## Tadalafil analogue compound 4 versus vehicle in P. falciparum-infected red blood cells

Magnet-purified Plasmodium falciparum 3D7 trophozoites within human red blood cells were exposed for 2.5 hours to tadalafil analogue compound 4 at ten times its IC50, or to DMSO, and their polar metabolites were then extracted. Analogues of the phosphodiesterase 5 inhibitor tadalafil inhibit blood-stage parasite growth, although their molecular target is not known.

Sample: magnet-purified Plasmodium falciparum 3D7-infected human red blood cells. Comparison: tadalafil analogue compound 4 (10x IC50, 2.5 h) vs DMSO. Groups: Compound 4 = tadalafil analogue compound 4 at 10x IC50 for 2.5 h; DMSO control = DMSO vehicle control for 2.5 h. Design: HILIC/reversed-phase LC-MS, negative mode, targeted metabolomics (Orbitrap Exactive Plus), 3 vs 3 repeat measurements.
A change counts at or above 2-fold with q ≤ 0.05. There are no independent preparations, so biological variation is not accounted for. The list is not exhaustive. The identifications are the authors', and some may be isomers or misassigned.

Of 137 compounds compared, none was higher and 9 lower in “Compound 4” than in “DMSO control”.

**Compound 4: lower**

| Metabolite | Factor | Same direction in |
| --- | --- | --- |
| Pro-Val-Asn-Phe | 46x | 3/3 |
| Pro-Asp | 15x | 3/3 |
| Pro-Glu | 8.4x | 3/3 |
| Acetyllysine | 8.2x | 3/3 |
| N-Acetylornithine | 6.7x | 3/3 |
| Pro-Glu-Glu-Lys | 6.5x | 3/3 |
| Pro-Glu-Glu | 4.7x | 3/3 |
| PRPP | 3.4x | 3/3 |
| Pipecolic acid | 3.1x | 3/3 |

The decreased metabolites are mainly short peptides released when the parasite digests host hemoglobin, together with acetyllysine, N-acetylornithine and pipecolic acid, pointing to disrupted hemoglobin catabolism. PRPP, which feeds purine salvage and pyrimidine synthesis, is also lower. The replicates are technical, not independent cultures.